Proteins in mitochondria-enriched fractions from wild-type mouse primary kidney podocytes (rows 1–205 of 2057)

Podocytes are the specialised epithelial cells whose foot processes wrap the glomerular capillaries and form the final barrier of the kidney filter. Here, podocytes were isolated from the kidneys of adult male wild-type C57BL/6J mice and grown briefly in culture in normal-glucose medium. Mitochondria-enriched fractions were prepared from cells pooled across several animals and their proteins identified by label-free mass spectrometry. The sample served as the non-diabetic reference for a study of how diabetes reshapes the mitochondrial electron transport chain in podocytes.

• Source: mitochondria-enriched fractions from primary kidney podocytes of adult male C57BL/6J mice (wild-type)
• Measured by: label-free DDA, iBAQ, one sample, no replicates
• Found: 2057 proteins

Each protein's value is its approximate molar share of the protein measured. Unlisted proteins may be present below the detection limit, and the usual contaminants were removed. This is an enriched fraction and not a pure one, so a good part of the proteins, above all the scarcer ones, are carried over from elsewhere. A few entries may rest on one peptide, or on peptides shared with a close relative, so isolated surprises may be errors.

1. ATP synthase, H+ transporting mitochondrial F1 complex, beta subunit (Atp5b) — 5.3%
2. Actin, cytoplasmic 2 (Actg1) — 2.7%, annotated in: cytoplasm and cytoskeleton
3. ATP synthase, H+ transporting, mitochondrial F1 complex, alpha subunit 1 (Atp5a1) — 2.3%
4. ATP synthase, H+ transporting, mitochondrial F1F0 complex, subunit E (Atp5k) — 2.3%
5. Actin, cytoplasmic 1 (Actb) — 2.2%, annotated in: cytoplasm and cytoskeleton
6. Cytochrome c, somatic (Cycs) — 1.7%, annotated in: mitochondrion
7. Sodium/potassium-transporting ATPase subunit alpha-1 (Atp1a1) — 1.6%, annotated in: cell membrane and basolateral cell membrane
8. ATP synthase, H+ transporting, mitochondrial F0 complex, subunit G (Atp5l) — 1.5%
9. ADP/ATP translocase 2 (Slc25a5) — 1.5%, annotated in: mitochondrion and membrane
10. Cytochrome b-c1 complex subunit 2, mitochondrial (Uqcrc2) — 1.5%, annotated in: mitochondrion
11. Sodium/potassium-transporting ATPase subunit beta-1 (Atp1b1) — 1.5%, annotated in: cell membrane and apical cell membrane
12. Malate dehydrogenase, mitochondrial (Mdh2) — 1.4%, annotated in: mitochondrion
13. Cytochrome c oxidase subunit 4 isoform 1, mitochondrial (Cox4i1) — 1.4%, annotated in: mitochondrion
14. ATP synthase, H+ transporting, mitochondrial F0 complex, subunit F (Atp5j) — 1.3%
15. Cytochrome c oxidase subunit NDUFA4 (Ndufa4) — 1.3%, annotated in: mitochondrion
16. Isocitrate dehydrogenase [NADP], mitochondrial (Idh2) — 1.2%, annotated in: mitochondrion
17. Aconitate hydratase, mitochondrial (Aco2) — 1.2%, annotated in: mitochondrion
18. Cytochrome c oxidase subunit 5A, mitochondrial (Cox5a) — 1.2%, annotated in: mitochondrion
19. ATP synthase, H+ transporting, mitochondrial F0 complex, subunit D (Atp5h) — 1.1%
20. Cytochrome c oxidase subunit 5B, mitochondrial (Cox5b) — 1.1%, annotated in: mitochondrion
21. cytochrome c oxidase subunit II (COX2) — 0.93%
22. ATP synthase, H+ transporting, mitochondrial F1 complex, O subunit (Atp5o) — 0.89%
23. upregulated during skeletal muscle growth 5 (Usmg5) — 0.85%
24. Acetyl-CoA acetyltransferase, mitochondrial (Acat1) — 0.77%, annotated in: mitochondrion
25. Electron transfer flavoprotein subunit alpha, mitochondrial (Etfa) — 0.74%, annotated in: mitochondrion
26. ATP synthase, H+ transporting, mitochondrial F0 complex, subunit F2 (Atp5j2) — 0.72%
27. Electron transfer flavoprotein subunit beta (Etfb) — 0.72%, annotated in: mitochondrion
28. Cytochrome c oxidase subunit 7A2, mitochondrial (Cox7a2) — 0.69%, annotated in: mitochondrion
29. Cytochrome c oxidase subunit 6C (Cox6c) — 0.67%, annotated in: mitochondrion
30. 3-ketoacyl-CoA thiolase, mitochondrial (Acaa2) — 0.65%, annotated in: mitochondrion
31. Cytochrome b-c1 complex subunit 10 (Uqcr11) — 0.64%, annotated in: mitochondrion
32. Solute carrier family 25 member 3 (Slc25a3) — 0.63%, annotated in: mitochondrion
33. Aspartate aminotransferase, mitochondrial (Got2) — 0.62%, annotated in: mitochondrion and cell membrane
34. Peroxiredoxin-5, mitochondrial (Prdx5) — 0.62%, annotated in: mitochondrion and cytoplasm
35. Cytochrome b-c1 complex subunit 1, mitochondrial (Uqcrc1) — 0.59%, annotated in: mitochondrion
36. Succinyl-CoA:3-ketoacid coenzyme A transferase 1, mitochondrial (Oxct1) — 0.58%, annotated in: mitochondrion
37. ATP synthase, H+ transporting, mitochondrial F1 complex, delta subunit (Atp5d) — 0.57%
38. ATP synthase F0 subunit 8 (ATP8) — 0.54%
39. Citrate synthase, mitochondrial (Cs) — 0.51%, annotated in: mitochondrion
40. Superoxide dismutase [Mn], mitochondrial (Sod2) — 0.5%, annotated in: mitochondrion
41. Pyruvate dehydrogenase E1 component subunit beta, mitochondrial (Pdhb) — 0.5%, annotated in: mitochondrion
42. Cytochrome b-c1 complex subunit Rieske, mitochondrial (Uqcrfs1) — 0.49%, annotated in: mitochondrion
43. Aldehyde dehydrogenase, mitochondrial (Aldh2) — 0.47%, annotated in: mitochondrion
44. Cytochrome c oxidase subunit 6B1 (Cox6b1) — 0.46%, annotated in: mitochondrion
45. 10 kDa heat shock protein, mitochondrial (Hspe1) — 0.45%, annotated in: mitochondrion
46. NADH dehydrogenase [ubiquinone] 1 beta subcomplex subunit 10 (Ndufb10) — 0.45%, annotated in: mitochondrion
47. Trifunctional enzyme subunit alpha, mitochondrial (Hadha) — 0.41%, annotated in: mitochondrion
48. Hydroxyacyl-coenzyme A dehydrogenase, mitochondrial (Hadh) — 0.39%, annotated in: mitochondrion and nucleus
49. NADH dehydrogenase [ubiquinone] 1 alpha subcomplex subunit 13 (Ndufa13) — 0.38%, annotated in: mitochondrion and nucleus
50. fumarate hydratase 1 (Fh1) — 0.38%
51. NADH dehydrogenase [ubiquinone] 1 beta subcomplex subunit 3 (Ndufb3) — 0.38%, annotated in: mitochondrion
52. Methylmalonate-semialdehyde/malonate-semialdehyde dehydrogenase [acylating], mitochondrial (Aldh6a1) — 0.38%, annotated in: mitochondrion
53. ATP synthase, H+ transporting, mitochondrial F0 complex, subunit B1 (Atp5f1) — 0.38%
54. Trifunctional enzyme subunit beta, mitochondrial (Hadhb) — 0.38%, annotated in: mitochondrion and endoplasmic reticulum
55. Non-selective voltage-gated ion channel VDAC1 (Vdac1) — 0.37%, annotated in: mitochondrion and cell membrane
56. Cytochrome b-c1 complex subunit 7 (Uqcrb) — 0.37%, annotated in: mitochondrion
57. RIKEN cDNA 2010107E04 gene (2010107E04Rik) — 0.37%
58. 60 kDa heat shock protein, mitochondrial (Hspd1) — 0.36%, annotated in: mitochondrion
59. DNA segment, Chr 10, Johns Hopkins University 81 expressed (D10Jhu81e) — 0.36%
60. Dihydrolipoyllysine-residue succinyltransferase component of 2-oxoglutarate dehydrogenase complex, mitochondrial (Dlst) — 0.35%, annotated in: mitochondrion and nucleus
61. MICOS complex subunit Mic60 (Immt) — 0.34%, annotated in: mitochondrion
62. H2A histone family, member X (H2afx) — 0.34%
63. NADH-ubiquinone oxidoreductase 75 kDa subunit, mitochondrial (Ndufs1) — 0.33%, annotated in: mitochondrion
64. 3-hydroxyacyl-CoA dehydrogenase type-2 (Hsd17b10) — 0.33%, annotated in: mitochondrion
65. Succinate dehydrogenase [ubiquinone] iron-sulfur subunit, mitochondrial (Sdhb) — 0.32%, annotated in: mitochondrion
66. NADH dehydrogenase [ubiquinone] 1 alpha subcomplex subunit 8 (Ndufa8) — 0.31%, annotated in: mitochondrion
67. NADH dehydrogenase [ubiquinone] 1 beta subcomplex subunit 8, mitochondrial (Ndufb8) — 0.31%, annotated in: mitochondrion
68. Cytochrome b-c1 complex subunit 6, mitochondrial (Uqcrh) — 0.31%, annotated in: mitochondrion
69. ATP synthase, H+ transporting, mitochondrial F1 complex, epsilon subunit (Atp5e) — 0.31%
70. Cytochrome c1, heme protein, mitochondrial (Cyc1) — 0.3%, annotated in: mitochondrion
71. Medium-chain specific acyl-CoA dehydrogenase, mitochondrial (Acadm) — 0.3%, annotated in: mitochondrion
72. Very long-chain specific acyl-CoA dehydrogenase, mitochondrial (Acadvl) — 0.29%, annotated in: mitochondrion
73. NADH dehydrogenase [ubiquinone] 1 beta subcomplex subunit 9 (Ndufb9) — 0.29%, annotated in: mitochondrion
74. Pyruvate dehydrogenase E1 component subunit alpha, somatic form, mitochondrial (Pdha1) — 0.28%, annotated in: mitochondrion
75. Alpha-actinin-4 (Actn4) — 0.28%, annotated in: nucleus and cytoplasm
76. Cytochrome c oxidase subunit 7C, mitochondrial (Cox7c) — 0.28%, annotated in: mitochondrion
77. Elongation factor Tu, mitochondrial (Tufm) — 0.27%, annotated in: mitochondrion
78. NADH dehydrogenase [ubiquinone] 1 alpha subcomplex subunit 7 (Ndufa7) — 0.27%, annotated in: mitochondrion
79. Long-chain specific acyl-CoA dehydrogenase, mitochondrial (Acadl) — 0.27%, annotated in: mitochondrion
80. NADH dehydrogenase [ubiquinone] 1 alpha subcomplex subunit 3 (Ndufa3) — 0.27%, annotated in: mitochondrion
81. Dihydrolipoyllysine-residue acetyltransferase component of pyruvate dehydrogenase complex, mitochondrial (Dlat) — 0.27%, annotated in: mitochondrion
82. histone cluster 1, H1e (Hist1h1e) — 0.27%
83. Succinate dehydrogenase [ubiquinone] flavoprotein subunit, mitochondrial (Sdha) — 0.27%, annotated in: mitochondrion
84. Enoyl-CoA hydratase, mitochondrial (Echs1) — 0.26%, annotated in: mitochondrion
85. H2A histone family, member Z (H2afz) — 0.26%
86. 2-oxoglutarate dehydrogenase complex component E1 (Ogdh) — 0.26%, annotated in: mitochondrion and nucleus
87. NADH dehydrogenase [ubiquinone] 1 alpha subcomplex subunit 2 (Ndufa2) — 0.26%, annotated in: mitochondrion
88. Stress-70 protein, mitochondrial (Hspa9) — 0.26%, annotated in: mitochondrion and nucleus
89. Succinate--CoA ligase [GDP-forming] subunit beta, mitochondrial (Suclg2) — 0.26%, annotated in: mitochondrion
90. NADH dehydrogenase [ubiquinone] 1 beta subcomplex subunit 7 (Ndufb7) — 0.25%, annotated in: mitochondrion
91. mitochondrial ribosomal protein S36 (Mrps36) — 0.25%
92. Cytochrome b-c1 complex subunit 8 (Uqcrq) — 0.25%, annotated in: mitochondrion
93. ADP/ATP translocase 1 (Slc25a4) — 0.25%, annotated in: mitochondrion and membrane
94. NADH dehydrogenase [ubiquinone] 1 alpha subcomplex subunit 5 (Ndufa5) — 0.25%, annotated in: mitochondrion
95. NADH dehydrogenase [ubiquinone] 1 alpha subcomplex subunit 12 (Ndufa12) — 0.25%, annotated in: mitochondrion
96. NADH dehydrogenase [ubiquinone] iron-sulfur protein 6, mitochondrial (Ndufs6) — 0.24%, annotated in: mitochondrion
97. Isocitrate dehydrogenase [NAD] subunit alpha, mitochondrial (Idh3a) — 0.23%, annotated in: mitochondrion
98. Glutamate dehydrogenase 1, mitochondrial (Glud1) — 0.23%, annotated in: mitochondrion and endoplasmic reticulum
99. NADH dehydrogenase [ubiquinone] 1 beta subcomplex subunit 5, mitochondrial (Ndufb5) — 0.23%, annotated in: mitochondrion
100. NADH dehydrogenase [ubiquinone] iron-sulfur protein 4, mitochondrial (Ndufs4) — 0.23%, annotated in: mitochondrion
101. Dihydrolipoyl dehydrogenase, mitochondrial (Dld) — 0.22%, annotated in: mitochondrion and nucleus
102. Cytochrome b-c1 complex subunit 9 (Uqcr10) — 0.22%, annotated in: mitochondrion
103. NADH dehydrogenase [ubiquinone] iron-sulfur protein 3, mitochondrial (Ndufs3) — 0.22%, annotated in: mitochondrion
104. Non-selective voltage-gated ion channel VDAC2 (Vdac2) — 0.22%, annotated in: mitochondrion and membrane
105. H2A histone family, member V (H2afv) — 0.22%
106. Mitochondrial pyruvate carrier 2 (Mpc2) — 0.22%, annotated in: mitochondrion
107. Isovaleryl-CoA dehydrogenase, mitochondrial (Ivd) — 0.22%, annotated in: mitochondrion
108. Branched-chain-amino-acid aminotransferase, mitochondrial (Bcat2) — 0.21%, annotated in: mitochondrion
109. ATP synthase, H+ transporting, mitochondrial F1 complex, gamma polypeptide 1 (Atp5c1) — 0.21%
110. CDGSH iron-sulfur domain-containing protein 1 (Cisd1) — 0.21%, annotated in: mitochondrion
111. NADH dehydrogenase [ubiquinone] 1 beta subcomplex subunit 11, mitochondrial (Ndufb11) — 0.21%, annotated in: mitochondrion
112. NADH dehydrogenase [ubiquinone] flavoprotein 2, mitochondrial (Ndufv2) — 0.21%, annotated in: mitochondrion
113. GTP:AMP phosphotransferase AK3, mitochondrial (Ak3) — 0.21%, annotated in: mitochondrion
114. predicted gene 11100 (Gm11100) — 0.2%
115. NADH dehydrogenase [ubiquinone] 1 alpha subcomplex subunit 10, mitochondrial (Ndufa10) — 0.2%, annotated in: mitochondrion
116. prohibitin (Phb) — 0.2%
117. NADH dehydrogenase [ubiquinone] 1 alpha subcomplex subunit 9, mitochondrial (Ndufa9) — 0.2%, annotated in: mitochondrion
118. histone cluster 3, H2a (Hist3h2a) — 0.19%
119. histone cluster 2, H2ac (Hist2h2ac) — 0.19%
120. histone cluster 2, H2aa2 (Hist2h2aa2) — 0.19%
121. Histone H2A type 2-A (Hist2h2aa1) — 0.19%, annotated in: nucleus and chromosome
122. Histone H2A type 1-P (Hist1h2ap) — 0.19%, annotated in: nucleus and chromosome
123. Histone H2A type 1-O (Hist1h2ao) — 0.19%, annotated in: nucleus and chromosome
124. Histone H2A type 1-N (Hist1h2an) — 0.19%, annotated in: nucleus and chromosome
125. histone cluster 1, H2ak (Hist1h2ak) — 0.19%
126. histone cluster 1, H2ai (Hist1h2ai) — 0.19%
127. histone cluster 1, H2ah (Hist1h2ah) — 0.19%
128. histone cluster 1, H2ag (Hist1h2ag) — 0.19%
129. Histone H2A type 1-F (Hist1h2af) — 0.19%, annotated in: nucleus and chromosome
130. histone cluster 1, H2ae (Hist1h2ae) — 0.19%
131. histone cluster 1, H2ad (Hist1h2ad) — 0.19%
132. histone cluster 1, H2ac (Hist1h2ac) — 0.19%
133. histone cluster 1, H2ab (Hist1h2ab) — 0.19%
134. H2A histone family, member J (H2afj) — 0.19%
135. Sodium/potassium-transporting ATPase subunit gamma (Fxyd2) — 0.18%, annotated in: membrane
136. isocitrate dehydrogenase 3 (NAD+) beta (Idh3b) — 0.18%
137. Myosin light polypeptide 6 (Myl6) — 0.17%
138. Succinate--CoA ligase [ADP-forming] subunit beta, mitochondrial (Sucla2) — 0.17%, annotated in: mitochondrion
139. MICOS complex subunit Mic19 (Chchd3) — 0.17%, annotated in: mitochondrion and cytoplasm
140. predicted pseudogene 3244 (Gm3244) — 0.16%
141. predicted gene 3873 (Gm3873) — 0.16%
142. NADH dehydrogenase [ubiquinone] 1 beta subcomplex subunit 4 (Ndufb4) — 0.16%, annotated in: mitochondrion
143. 3-hydroxyisobutyrate dehydrogenase, mitochondrial (Hibadh) — 0.16%, annotated in: mitochondrion
144. citrate synthase like (Csl) — 0.16%
145. histone cluster 1, H2aa (Hist1h2aa) — 0.16%
146. D-beta-hydroxybutyrate dehydrogenase, mitochondrial (Bdh1) — 0.16%, annotated in: mitochondrion
147. Apoptosis-inducing factor 1, mitochondrial (Aifm1) — 0.16%, annotated in: mitochondrion and cytoplasm
148. Propionyl-CoA carboxylase alpha chain, mitochondrial (Pcca) — 0.16%, annotated in: mitochondrion
149. Short-chain specific acyl-CoA dehydrogenase, mitochondrial (Acads) — 0.15%, annotated in: mitochondrion
150. Electrogenic aspartate/glutamate antiporter SLC25A12, mitochondrial (Slc25a12) — 0.15%, annotated in: mitochondrion
151. Propionyl-CoA carboxylase beta chain, mitochondrial (Pccb) — 0.15%, annotated in: mitochondrion
152. MICOS complex subunit Mic26 (Apoo) — 0.15%, annotated in: mitochondrion and endoplasmic reticulum
153. Potassium-transporting ATPase alpha chain 1 (Atp4a) — 0.15%, annotated in: apical cell membrane
154. Creatine kinase U-type, mitochondrial (Ckmt1) — 0.14%, annotated in: mitochondrion
155. NADH dehydrogenase [ubiquinone] flavoprotein 3, mitochondrial (Ndufv3) — 0.14%, annotated in: mitochondrion
156. Short/branched chain specific acyl-CoA dehydrogenase, mitochondrial (Acadsb) — 0.14%, annotated in: mitochondrion
157. Mitochondrial import receptor subunit TOM22 homolog (Tomm22) — 0.14%, annotated in: mitochondrion
158. NADH dehydrogenase [ubiquinone] 1 subunit C2 (Ndufc2) — 0.14%, annotated in: mitochondrion
159. Mitochondrial 2-oxoglutarate/malate carrier protein (Slc25a11) — 0.14%, annotated in: mitochondrion
160. Enoyl-CoA delta isomerase 1, mitochondrial (Eci1) — 0.13%, annotated in: mitochondrion
161. Cadherin-16 (Cdh16) — 0.13%, annotated in: cell membrane
162. Sodium/potassium-transporting ATPase subunit alpha-4 (Atp1a4) — 0.13%, annotated in: cell membrane
163. glioblastoma amplified sequence (Gbas) — 0.13%
164. Delta-1-pyrroline-5-carboxylate dehydrogenase, mitochondrial (Aldh4a1) — 0.12%, annotated in: mitochondrion
165. Peroxisomal trans-2-enoyl-CoA reductase (Pecr) — 0.12%, annotated in: peroxisome
166. Thymosin beta-4 (Tmsb4x) — 0.12%, annotated in: cytoplasm and cytoskeleton
167. 2,4-dienoyl-CoA reductase [(3E)-enoyl-CoA-producing], mitochondrial (Decr1) — 0.12%, annotated in: mitochondrion
168. NADH dehydrogenase [ubiquinone] 1 beta subcomplex subunit 6 (Ndufb6) — 0.12%, annotated in: mitochondrion
169. NADH dehydrogenase [ubiquinone] iron-sulfur protein 7, mitochondrial (Ndufs7) — 0.12%, annotated in: mitochondrion
170. histone cluster 1, H1c (Hist1h1c) — 0.12%
171. Lipoamide acyltransferase component of branched-chain alpha-keto acid dehydrogenase complex, mitochondrial (Dbt) — 0.12%, annotated in: mitochondrion
172. Complement component 1 Q subcomponent-binding protein, mitochondrial (C1qbp) — 0.12%, annotated in: mitochondrion and nucleus
173. Non-selective voltage-gated ion channel VDAC3 (Vdac3) — 0.12%, annotated in: mitochondrion and membrane
174. Thioredoxin-dependent peroxide reductase, mitochondrial (Prdx3) — 0.12%, annotated in: mitochondrion and cytoplasm
175. Ornithine aminotransferase, mitochondrial (Oat) — 0.12%, annotated in: mitochondrion
176. NADH dehydrogenase [ubiquinone] flavoprotein 1, mitochondrial (Ndufv1) — 0.11%, annotated in: mitochondrion
177. Hexokinase-1 (Hk1) — 0.11%, annotated in: mitochondrion and cytoplasm
178. Potassium-transporting ATPase alpha chain 2 (Atp12a) — 0.11%, annotated in: apical cell membrane
179. NADH dehydrogenase [ubiquinone] 1 alpha subcomplex subunit 6 (Ndufa6) — 0.11%, annotated in: mitochondrion
180. Barttin (Bsnd) — 0.1%, annotated in: basolateral cell membrane
181. Cytochrome b5 type B (Cyb5b) — 0.1%, annotated in: mitochondrion
182. Mitochondrial import inner membrane translocase subunit Tim13 (Timm13) — 0.1%, annotated in: mitochondrion
183. Adenosine 5'-monophosphoramidase HINT2 (Hint2) — 0.1%, annotated in: mitochondrion
184. Mitochondrial proton/calcium exchanger protein (Letm1) — 0.1%, annotated in: mitochondrion
185. H1 histone family, member 0 (H1f0) — 0.1%
186. Succinate--CoA ligase [ADP/GDP-forming] subunit alpha, mitochondrial (Suclg1) — 0.099%, annotated in: mitochondrion
187. histone cluster 1, H2bc (Hist1h2bc) — 0.097%
188. histone cluster 1, H2be (Hist1h2be) — 0.097%
189. histone cluster 1, H2bf (Hist1h2bf) — 0.097%
190. histone cluster 1, H2bg (Hist1h2bg) — 0.097%
191. histone cluster 1, H2bh (Hist1h2bh) — 0.097%
192. histone cluster 1, H2bk (Hist1h2bk) — 0.097%
193. histone cluster 1, H2bl (Hist1h2bl) — 0.097%
194. histone cluster 1, H2bm (Hist1h2bm) — 0.097%
195. histone cluster 1, H2bn (Hist1h2bn) — 0.097%
196. histone cluster 2, H2bb (Hist2h2bb) — 0.097%
197. histone cluster 1, H2bb (Hist1h2bb) — 0.097%
198. histone cluster 1, H2bj (Hist1h2bj) — 0.097%
199. Large ribosomal subunit protein P2 (Rplp2) — 0.097%
200. NADH dehydrogenase [ubiquinone] iron-sulfur protein 5 (Ndufs5) — 0.095%, annotated in: mitochondrion
201. Endoplasmic reticulum chaperone BiP (Hspa5) — 0.094%, annotated in: endoplasmic reticulum and melanosome
202. Large ribosomal subunit protein bL12m (Mrpl12) — 0.092%, annotated in: mitochondrion
203. 2-oxoisovalerate dehydrogenase subunit alpha, mitochondrial (Bckdha) — 0.091%, annotated in: mitochondrion
204. Electron transfer flavoprotein-ubiquinone oxidoreductase, mitochondrial (Etfdh) — 0.091%, annotated in: mitochondrion
205. Histone H2B type 1-P (Hist1h2bp) — 0.09%, annotated in: nucleus and chromosome

The most abundant proteins are mainly the ATP synthase, respiratory complexes III and IV, cytochrome c, the ADP/ATP and phosphate carriers, and citric acid cycle and fatty acid oxidation enzymes. This is the expected makeup of a mitochondrial inner membrane and matrix preparation. Cytoplasmic actins and the plasma membrane Na+/K+-ATPase also rank high, showing that the fraction is enriched rather than pure.